**NCU04655 (Phospholipase/carboxylesterase/thioesterase domain-containing protein), Neurospora crassa**

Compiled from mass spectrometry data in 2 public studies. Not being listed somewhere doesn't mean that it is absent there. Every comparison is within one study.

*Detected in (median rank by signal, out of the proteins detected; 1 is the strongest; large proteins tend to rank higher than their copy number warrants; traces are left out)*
- cultured cells: #1600 of 3600 (1 study)
- mycelium: #1800 of 3600 (1 study)
- conidia: #2000 of 3600 (1 study)